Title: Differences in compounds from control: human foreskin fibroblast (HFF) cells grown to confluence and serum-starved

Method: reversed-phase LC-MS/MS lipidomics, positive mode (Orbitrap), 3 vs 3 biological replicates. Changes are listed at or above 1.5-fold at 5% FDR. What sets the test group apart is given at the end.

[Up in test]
PC 48:2: 57×, 3/3 agree, q=0.004; PC 46:1: 30×, 3/3 agree, q=0.01; PC 44:0: 12×, 3/3 agree, q=0.01; PC 46:2: 10×, 3/3 agree, q=0.02; PC 48:4: 8.9×, 3/3 agree, q=0.004; PC 48:1: 7.3×, 3/3 agree, q=0.03; PC 48:5: 5.5×, 3/3 agree, q=0.02; PC 44:1: 4.2×, 3/3 agree, q=0.01; PC 46:3: 4×, 3/3 agree, q=0.03; PC 48:7: 2.5×, 3/3 agree, q=0.03; PC 44:2: 2.4×, 3/3 agree, q=0.02.

The two groups: HCMV infection vs mock infection, 120 h post-infection. Human foreskin fibroblasts were held at confluence and serum-starved. They were then infected with human cytomegalovirus strain TB40/E-GFP at 3 infectious units per cell, or mock-infected, and kept in serum-free medium. Phosphatidylcholine (PC) species were measured by reversed-phase LC-MS/MS at 120 hours, late in infection when new virus is being released. PC names give total carbons:double bonds across both tails.

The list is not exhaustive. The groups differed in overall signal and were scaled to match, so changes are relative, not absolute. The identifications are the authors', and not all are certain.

All 11 listed species are higher in infected cells. Each has 44 to 48 total carbons, so many probably carry a very long chain fatty acid, although the totals do not show the individual tail lengths. PC 48:2 and PC 46:1 show the largest increases.